== LEMD2 – LEM domain nuclear envelope protein 2 in Equus caballus [F6Q6S2] ==

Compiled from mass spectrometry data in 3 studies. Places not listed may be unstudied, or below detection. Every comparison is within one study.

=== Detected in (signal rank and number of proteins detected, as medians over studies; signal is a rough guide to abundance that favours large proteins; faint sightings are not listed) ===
- superficial digital flexor tendon; no. 440 of 4600 (1 study)
- common digital extensor tendon; no. 520 of 3800 (1 study)
- deep digital flexor tendon; no. 520 of 3900 (1 study)
- myofibroblasts; no. 1100 of 3200 (1 study)
- articular cartilage; no. 1400 of 3000 (1 study)